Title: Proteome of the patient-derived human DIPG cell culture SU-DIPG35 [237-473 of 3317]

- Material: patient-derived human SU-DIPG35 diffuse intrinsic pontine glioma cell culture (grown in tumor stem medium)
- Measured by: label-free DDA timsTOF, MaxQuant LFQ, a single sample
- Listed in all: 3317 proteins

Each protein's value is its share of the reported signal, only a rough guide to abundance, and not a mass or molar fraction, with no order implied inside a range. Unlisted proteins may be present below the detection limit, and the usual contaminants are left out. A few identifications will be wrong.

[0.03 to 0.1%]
- ACADVL
- ACO2
- ACTR3
- ADAR
- AHCY
- AHNAK
- ALB
- ALDH9A1
- ANP32E
- ANXA6
- ARF1
- ARPC3
- ARPC4
- ASAH1
- ATIC
- ATP5F1C
- ATP5MG
- BANF1
- C4B
- CAMK2D
- CAPZA1
- CCAR2
- CCT4
- CCT5
- CCT6A
- CCT7
- CCT8
- CIRBP
- CKAP4
- COPG1
- CORO1C
- COX4I1
- COX5A
- COX6A1
- COX6B1
- CPNE3
- CPVL
- CTSC
- CYC1
- CYCS
- DARS1
- DDT/DDTL
- DDX1
- DDX18
- DDX3X
- DDX5
- DECR1
- DHX15
- DLST
- DPYSL2
- DPYSL3
- DYNC1H1
- EEF1D
- ELAVL1
- ERH
- ETFA
- ETFB
- EWSR1
- FASN
- FBL
- FDFT1
- FEN1
- FKBP3
- FLOT2
- FTL
- GATD3
- GCSH
- GDI1
- GDI2
- GLUD1
- GNAI2
- GPD2
- GPI
- GSN
- GTF2I
- H2AC18
- HIBADH
- HMGB2
- HNRNPA0
- HNRNPA3
- HNRNPDL
- HNRNPF
- HNRNPUL2
- HSD17B12
- HSD17B4
- HSDL2
- HYOU1
- IARS2
- ILVBL
- ITGB1
- KHDRBS1
- KHSRP
- KPNB1
- LAMP1
- LAMP2
- LAMTOR1
- LAMTOR3
- LARS1
- LGALS3BP
- LMNB1
- LRPPRC
- MAP2
- MGST3
- MOGS
- MRPL12
- MTHFD1
- MYEF2
- MYH9
- NACA
- NCOR1
- NDUFA13
- NDUFA4
- NDUFA9
- NDUFB9
- NDUFS8
- NIPSNAP2
- NNT
- NUDT21
- NUMA1
- PABPC1
- PAFAH1B3
- PAICS
- PARK7
- PCBP1
- PDHB
- PDIA4
- PEA15
- PGAM1
- PGRMC1
- PGRMC2
- PHGDH
- PLEC
- PON2
- PPA1
- PPM1G
- PPP2R1A
- PPT1
- PRDX4
- PRKDC
- PRKRA
- PRP4K
- PRPF19
- PSMB1
- PSMB2
- PSMD3
- PSMD7
- RAB10
- RAB6A
- RAC1
- RBBP4
- RBM14
- RBMX
- RCC1
- RCC2
- RCN1
- RNPS1
- RO60
- RPL11
- RPL13A
- RPL15
- RPL19
- RPL22
- RPL28
- RPL29
- RPL30
- RPL39P5/RPL39
- RPL9
- RPN2
- RPS11
- RPS12
- RPS14
- RPS20
- RPS21
- RPS25
- RPS28
- RPS5
- RPS8
- RPS9
- RTN4
- RTRAF
- RUVBL1
- S100B
- SAFB
- SCCPDH
- SEC22B
- SEC61G
- SEPTIN2
- SF1
- SF3B2
- SLC15A2
- SLC25A13
- SLC25A5
- SND1
- SNRPA
- SNRPD3
- SNRPG/SNRPGP15
- SNRPN/SNRPB
- SOD1
- SOX2
- SRP14
- SRP9
- SRSF7
- SSBP1
- SSRP1
- STIP1
- SUB1
- SYNCRIP
- SYPL1
- TAF15
- TARDBP
- TCP1
- TECR
- TF
- TKT
- TMCO1
- TMED10
- TMED9
- TMEM33
- TMPO
- TOP1
- TOP2B
- TPP1
- TRA2B
- TRAP1
- TUBB8
- TXN
- TXNDC12
- U2AF1/U2AF1L4
- UBE2V1
- UCHL1
- UGGT1
- UQCRC1
- UQCRC2
- VARS1
- VAT1
- VDAC3
- YWHAZ